# Bos taurus PSME3 Proteasome activator subunit 3 [E1BM26]

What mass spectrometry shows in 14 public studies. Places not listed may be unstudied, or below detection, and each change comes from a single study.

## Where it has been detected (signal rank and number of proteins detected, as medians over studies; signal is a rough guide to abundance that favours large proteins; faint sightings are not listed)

• myoblasts: no. 750 of 4800 (1 study)
• granulosa cells: no. 940 of 4100 (1 study)
• sperm: no. 1100 of 2500 (1 study)
• blastocyst: no. 1000 of 2200 (2 studies, 980 to 1100)
• endometrial epithelial cells: no. 930 of 1700 (1 study)
• peripheral blood lymphocytes: no. 1100 of 1900 (1 study)
• rumen epithelium: no. 1800 of 3000 (1 study)
• kidney: no. 2400 of 5200 (1 study)
• submandibular gland: no. 1900 of 3100 (1 study)
• testis: no. 2300 of 4400 (1 study)

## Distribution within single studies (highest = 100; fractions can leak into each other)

• endometrium decellularized extracellular matrix 100, oviduct decellularized extracellular matrix 77, ovarian medulla decellularized extracellular matrix 32

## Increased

• blastocyst vs 8-12 cell stage — pools of 4 in vivo-developed embryos from Holstein donor cows — 9.8x (n=4)

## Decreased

• conventional differentiation medium vs undifferentiated myoblasts in myoblast medium — primary bovine myoblast lines derived from skeletal muscle and expanded in culture — 1.7x (n=2)

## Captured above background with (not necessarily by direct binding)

• MCP21 (anti-alpha2) pull-down vs OX8 control antibody pull-down — immunoprecipitates from bovine testis — 41x (n=4)
• anti-alpha4s pull-down vs OX8 control antibody pull-down — immunoprecipitates from bovine testis — 14x (n=4)